Neurospora crassa NCU08951 – H/ACA ribonucleoprotein complex subunit 2

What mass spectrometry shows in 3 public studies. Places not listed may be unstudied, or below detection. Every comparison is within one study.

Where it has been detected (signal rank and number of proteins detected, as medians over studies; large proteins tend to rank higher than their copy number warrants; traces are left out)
cultured cells [#730 of 3200 (2 studies, 600 to 860)]
conidia [#1100 of 3600 (1 study)]
mycelium [#1100 of 3600 (1 study)]